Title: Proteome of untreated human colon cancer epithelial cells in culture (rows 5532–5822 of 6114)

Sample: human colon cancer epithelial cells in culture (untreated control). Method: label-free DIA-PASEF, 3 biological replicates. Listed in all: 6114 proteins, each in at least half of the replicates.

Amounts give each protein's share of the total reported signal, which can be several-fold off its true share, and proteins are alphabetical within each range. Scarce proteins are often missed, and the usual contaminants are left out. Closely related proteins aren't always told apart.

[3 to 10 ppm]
ATP-binding cassette sub-family B member 10, mitochondrial (ABCB10); Multidrug resistance-associated protein 1 (ABCC1); Lysophosphatidic acid phosphatase type 6 (ACP6); Adenylosuccinate synthetase isozyme 1 (ADSS1); Angiogenic factor with G patch and FHA domains 1 (AGGF1); UDP-N-acetylglucosamine transferase subunit ALG13 (ALG13); Alpha-ketoglutarate-dependent dioxygenase alkB homolog 4 (ALKBH4); Probable RNA/DNA demethylase ALKBH6 (ALKBH6); AMP deaminase 3 (AMPD3); Ankyrin repeat and IBR domain-containing protein 1 (ANKIB1); Serine/threonine-protein phosphatase 6 regulatory ankyrin repeat subunit B (ANKRD44); Ankyrin repeat domain-containing protein 49 (ANKRD49); Anoctamin-1 (ANO1); Adenine nucleotide translocase lysine N-methyltransferase (ANTKMT); AP-4 complex subunit mu-1 (AP4M1); ADP-ribosylation factor GTPase-activating protein 3 (ARFGAP3); Brefeldin A-inhibited guanine nucleotide-exchange protein 1 (ARFGEF1); Rho GTPase-activating protein 26 (ARHGAP26); Rho GTPase-activating protein 39 (ARHGAP39); ADP-ribosylation factor-like protein 5A (ARL5A); Aryl hydrocarbon receptor nuclear translocator (ARNT); Arf-GAP with SH3 domain, ANK repeat and PH domain-containing protein 2 (ASAP2); Cyclic AMP-dependent transcription factor ATF-7 (ATF7); Cysteine protease ATG4A (ATG4A); Ataxin-7-like protein 3 (ATXN7L3); BEN domain-containing protein 3 (BEND3); BRD4-interacting chromatin-remodeling complex-associated protein (BICRA); Basic helix-loop-helix ARNT-like protein 1 (BMAL1); Biorientation of chromosomes in cell division protein 1 (BOD1).
B box and SPRY domain-containing protein (BSPRY); BTB/POZ domain-containing protein 1 (BTBD1); BTB/POZ domain-containing protein 9 (BTBD9); Glycoprotein-N-acetylgalactosamine 3-beta-galactosyltransferase 1 (C1GALT1); UPF0462 protein C4orf33 (C4orf33); UPF0415 protein C7orf25 (C7orf25); Caspase activity and apoptosis inhibitor 1 (CAAP1); Calcineurin-binding protein cabin-1 (CABIN1); Calcium/calmodulin-dependent protein kinase type 1 (CAMK1); Protein CASC3 (CASC3); Caspase-4 (CASP4); Cytosolic arginine sensor for mTORC1 subunit 2 (CASTOR2); Caveolin-2 (CAV2); Coiled-coil domain-containing protein 85C (CCDC85C); Cyclin-Y (CCNY); Serine-rich coiled-coil domain-containing protein 2 (CCSER2); Cell division cycle-associated protein 3 (CDCA3); Cell division cycle-associated protein 7 (CDCA7); Cyclin-dependent kinase inhibitor 1B (CDKN1B); Centrosomal protein of 83 kDa (CEP83); Chromodomain-helicase-DNA-binding protein 6 (CHD6); Protein CLEC16A (CLEC16A); Dual specificity protein kinase CLK4 (CLK4); Metal transporter CNNM2 (CNNM2); Coronin-2A (CORO2A); Heme A synthase COX15 (COX15); Cytoplasmic polyadenylation element-binding protein 4 (CPEB4); Chondroitin sulfate proteoglycan 4 (CSPG4); Centrosome and spindle pole-associated protein 1 (CSPP1).
CWF19-like protein 2 (CWF19L2); Cytochrome b5 reductase 4 (CYB5R4); Cytochrome P450 4F11 (CYP4F11); DDB1- and CUL4-associated factor 12 (DCAF12); Dephospho-CoA kinase domain-containing protein (DCAKD); Protein artemis (DCLRE1C); Decreased expression in renal and prostate cancer protein (DERPC); Diacylglycerol kinase zeta (DGKZ); Dehydrogenase/reductase SDR family member 7 (DHRS7); Distal membrane-arm assembly complex protein 2 (DMAC2); DnaJ homolog subfamily C member 14 (DNAJC14); DNA (cytosine-5)-methyltransferase 3A (DNMT3A); Dipeptidyl peptidase 8 (DPP8); Dual specificity protein phosphatase 22 (DUSP22); Dual specificity protein phosphatase 9 (DUSP9); Cytoplasmic dynein 2 light intermediate chain 1 (DYNC2LI1); Eukaryotic translation initiation factor 2-alpha kinase 1 (EIF2AK1); ETS-related transcription factor Elf-2 (ELF2); ETS-related transcription factor Elf-3 (ELF3); Ectonucleotide pyrophosphatase/phosphodiesterase family member 1 (ENPP1); Ectonucleoside triphosphate diphosphohydrolase 6 (ENTPD6); Endosome-associated-trafficking regulator 1 (ENTR1); Glutamate-rich protein 1 (ERICH1); N-acetyltransferase ESCO2 (ESCO2); Exonuclease 1 (EXO1); Protein FAM185A (FAM185A); Protein FAM204A (FAM204A); Protein FAM76A (FAM76A); FAST kinase domain-containing protein 5, mitochondrial (FASTKD5).
Fibulin-1 (FBLN1); F-box/LRR-repeat protein 19 (FBXL19); F-box/LRR-repeat protein 6 (FBXL6); F-box/WD repeat-containing protein 9 (FBXW9); F-BAR domain only protein 2 (FCHO2); FHF complex subunit HOOK-interacting protein 1B (FHIP1B); Fibronectin type III domain-containing protein 3B (FNDC3B); Fibronectin type III and SPRY domain-containing protein 1 (FSD1); UAP56-interacting factor (FYTTD1); Galactose-1-phosphate uridylyltransferase (GALT); Glucose-induced degradation protein 4 homolog (GID4); GRB10-interacting GYF protein 1 (GIGYF1); G kinase-anchoring protein 1 (GKAP1); N-acetylglucosamine-1-phosphotransferase subunit gamma (GNPTG); GON-4-like protein (GON4L); Glycerol-3-phosphate acyltransferase 4 (GPAT4); Histone deacetylase 4 (HDAC4); Adenosine 5'-monophosphoramidase HINT3 (HINT3); BLOC-2 complex member HPS3 (HPS3); Heparanase (HPSE); Huntingtin (HTT); Intercellular adhesion molecule 1 (ICAM1); Intraflagellar transport protein 22 homolog (IFT22); Intraflagellar transport protein 81 homolog (IFT81); Interleukin-17 receptor A (IL17RA); Inositol polyphosphate 4-phosphatase type II (INPP4B); Insulin receptor (INSR); Ras GTPase-activating-like protein IQGAP2 (IQGAP2); Inositol-trisphosphate 3-kinase A (ITPKA).
Protein Jade-1 (JADE1); Junctional cadherin 5-associated protein (JCAD); Katanin p60 ATPase-containing subunit A-like 1 (KATNAL1); BTB/POZ domain-containing protein KCTD12 (KCTD12); BTB/POZ domain-containing protein KCTD15 (KCTD15); BTB/POZ domain-containing protein KCTD2 (KCTD2); Lysine-specific demethylase 4C (KDM4C); Kinesin-associated protein 3 (KIFAP3); Krueppel-like factor 4 (KLF4); Kinetochore-associated protein 1 (KNTC1); Lethal(3)malignant brain tumor-like protein 2 (L3MBTL2); La-related protein 1B (LARP1B); LIM domain-binding protein 1 (LDB1); Leukocyte receptor cluster member 9 (LENG9); LIM and calponin homology domains-containing protein 1 (LIMCH1); Leucyl-cystinyl aminopeptidase (LNPEP); Lon protease homolog 2, peroxisomal (LONP2); Protein LRATD2 (LRATD2); Low-density lipoprotein receptor-related protein 8 (LRP8); Latent-transforming growth factor beta-binding protein 3 (LTBP3); Protein LTO1 homolog (LTO1); Melanoma-associated antigen 3 (MAGEA3); Nucleotidyltransferase MB21D2 (MB21D2); Germinal-center associated nuclear protein (MCM3AP); Midkine (MDK); Mediator of RNA polymerase II transcription subunit 26 (MED26); Maternal embryonic leucine zipper kinase (MELK); Methionine aminopeptidase 1D, mitochondrial (METAP1D); RNA-binding E3 ubiquitin-protein ligase MEX3C (MEX3C).
Mitofusin-1 (MFN1); Ubiquitin carboxyl-terminal hydrolase MINDY-2 (MINDY2); MAP kinase-interacting serine/threonine-protein kinase 2 (MKNK2); Cyanocobalamin reductase / alkylcobalamin dealkylase (MMACHC); Motor neuron and pancreas homeobox protein 1 (MNX1); Vacuolar fusion protein MON1 homolog B (MON1B); Myb/SANT-like DNA-binding domain-containing protein 2 (MSANTD2); Metal-response element-binding transcription factor 2 (MTF2); Mitochondrial fission regulator 1 (MTFR1); Mitochondrial fission regulator 2 (MTFR2); Translation initiation factor IF-3, mitochondrial (MTIF3); Mitochondrial nucleoid-associated protein 1 (MTNAP1); Methionine synthase reductase (MTRR); Myeloid differentiation primary response protein MyD88 (MYD88); Unconventional myosin-X (MYO10); NEDD4-binding protein 1 (N4BP1); Next to BRCA1 gene 1 protein (NBR1); Serine/threonine-protein kinase Nek3 (NEK3); Neogenin (NEO1); Non-homologous end-joining factor 1 (NHEJ1); COUP transcription factor 2 (NR2F2); Histone-lysine N-methyltransferase NSD3 (NSD3); Protein FAN (NSMAF); Mitochondrial coenzyme A diphosphatase NUDT8 (NUDT8); Ornithine decarboxylase (ODC1); 2-oxoglutarate dehydrogenase-like, mitochondrial (OGDHL); Oxysterol-binding protein-related protein 2 (OSBPL2); Oxysterol-binding protein-related protein 7 (OSBPL7); Protein kinase C and casein kinase substrate in neurons protein 1 (PACSIN1).
Pantothenate kinase 1 (PANK1); Pericentrin (PCNT); 3',5'-cyclic-AMP phosphodiesterase 4B (PDE4B); Inactive tyrosine-protein kinase PEAK1 (PEAK1); Phosphatidylinositol 4-kinase alpha (PI4KA); Phosphatidylinositol 4-kinase beta (PI4KB); E3 SUMO-protein ligase PIAS3 (PIAS3); Phosphatidylinositol 4,5-bisphosphate 3-kinase catalytic subunit beta isoform (PIK3CB); 1-phosphatidylinositol 3-phosphate 5-kinase (PIKFYVE); Phospholipase D2 (PLD2); Mitochondrial cardiolipin hydrolase (PLD6); Pleckstrin homology domain-containing family H member 3 (PLEKHH3); Pleckstrin homology domain-containing family M member 2 (PLEKHM2); POC1 centriolar protein homolog A (POC1A); GDP-fucose protein O-fucosyltransferase 2 (POFUT2); DNA polymerase lambda (POLL); DNA-directed RNA polymerase I subunit RPA12 (POLR1H); Liprin-alpha-3 (PPFIA3); Inositol hexakisphosphate and diphosphoinositol-pentakisphosphate kinase 1 (PPIP5K1); Protein phosphatase 1H (PPM1H); Protein phosphatase 1 regulatory subunit 14C (PPP1R14C); Serine/threonine-protein phosphatase 2A regulatory subunit B'' subunit gamma (PPP2R3C); Serine/threonine-protein phosphatase 2B catalytic subunit beta isoform (PPP3CB); 5'-AMP-activated protein kinase subunit beta-2 (PRKAB2); Protein kinase C epsilon type (PRKCE); PRKR-interacting protein 1 (PRKRIP1); Vitamin K-dependent protein S (PROS1); Proline and serine-rich protein 2 (PROSER2); Proline-rich protein 12 (PRR12).
Peroxiredoxin-like 2A (PRXL2A); PH and SEC7 domain-containing protein 3 (PSD3); Protein tyrosine phosphatase type IVA 2 (PTP4A2); Glutaminyl-peptide cyclotransferase-like protein (QPCTL); Ras-related protein Rab-28 (RAB28); Rab-3A-interacting protein (RAB3IP); Rap1 GTPase-activating protein 2 (RAP1GAP2); Ras GTPase-activating protein 3 (RASA3); Arginine-glutamic acid dipeptide repeats protein (RERE); Retroelement silencing factor 1 (RESF1); Transcription factor RFX3 (RFX3); E3 ubiquitin-protein ligase RNF113A (RNF113A); E3 ubiquitin-protein ligase RNF216 (RNF216); Pseudouridylate synthase RPUSD4, mitochondrial (RPUSD4); Rotatin (RTTN); RWD domain-containing protein 2B (RWDD2B); Serologically defined colon cancer antigen 8 (SDCCAG8); SEC14-like protein 1 (SEC14L1); Translocation protein SEC63 homolog (SEC63); Selenocysteine insertion sequence-binding protein 2 (SECISBP2); Selenocysteine insertion sequence-binding protein 2-like (SECISBP2L); Protein sel-1 homolog 3 (SEL1L3); Selenoprotein S (SELENOS); Sentrin-specific protease 1 (SENP1); Sideroflexin-2 (SFXN2); Serine/threonine-protein kinase Sgk3 (SGK3); SH3 domain-binding protein 5 (SH3BP5); Protein Shroom3 (SHROOM3); Signal-induced proliferation-associated 1-like protein 1 (SIPA1L1).
Sodium bicarbonate cotransporter 3 (SLC4A7); Nonsense-mediated mRNA decay factor SMG7 (SMG7); snRNA-activating protein complex subunit 3 (SNAPC3); Sorting nexin-7 (SNX7); Cytospin-B (SPECC1); START domain-containing protein 10 (STARD10); SCL-interrupting locus protein (STIL); Serine/threonine-protein kinase STK11 (STK11); Serine/threonine-protein kinase 11-interacting protein (STK11IP); Stomatin (STOM); Antigen peptide transporter 1 (TAP1); Tax1-binding protein 1 (TAX1BP1); TBC1 domain family member 1 (TBC1D1); TBC1 domain family member 7 (TBC1D7); TBC1 domain family member 8 (TBC1D8); AP-4 complex accessory subunit Tepsin (TEPSIN); Protein THEMIS2 (THEMIS2); Mitochondrial import inner membrane translocase subunit Tim21 (TIMM21); Serine/threonine-protein kinase tousled-like 1 (TLK1); Non-receptor tyrosine-protein kinase TNK1 (TNK1); DNA topoisomerase 2-binding protein 1 (TOPBP1); E3 ubiquitin-protein ligase Topors (TOPORS); Cellular tumor antigen p53 (TP53); Tumor protein p73 (TP73); E3 ubiquitin-protein ligase TRIM38 (TRIM38); Tuberin (TSC2); Tetratricopeptide repeat protein 14 (TTC14); Tetratricopeptide repeat protein 17 (TTC17); Tetratricopeptide repeat protein 39A (TTC39A).
Tetratricopeptide repeat protein 7B (TTC7B); Tetratricopeptide repeat protein 8 (TTC8); Speckle targeted PIP5K1A-regulated poly(A) polymerase (TUT1); UBX domain-containing protein 8 (UBXN8); USP6 N-terminal-like protein (USP6NL); Vang-like protein 1 (VANGL1); Vascular endothelial zinc finger 1 (VEZF1); Neurosecretory protein VGF (VGF); Intermembrane lipid transfer protein VPS13D (VPS13D); WASH complex subunit 2C (WASHC2C); WD repeat-containing protein 20 (WDR20); WD repeat-containing protein 37 (WDR37); WD repeat-containing protein 81 (WDR81); WD repeat-containing protein 91 (WDR91); Protein KIBRA (WWC1); DNA repair protein XRCC3 (XRCC3); Xylulose kinase (XYLB); YEATS domain-containing protein 2 (YEATS2); Zinc finger and BTB domain-containing protein 1 (ZBTB1); Zinc finger CCCH domain-containing protein 3 (ZC3H3); Zinc finger CCHC domain-containing protein 7 (ZCCHC7); Zinc finger C3H1 domain-containing protein (ZFC3H1); Zinc finger protein 16 (ZNF16); Zinc finger protein 217 (ZNF217); Zinc finger protein 292 (ZNF292); Zinc finger protein 444 (ZNF444); E3 SUMO-protein ligase ZNF451 (ZNF451); Zinc finger protein 507 (ZNF507); Zinc finger protein 512B (ZNF512B).
Zinc finger HIT domain-containing protein 1 (ZNHIT1).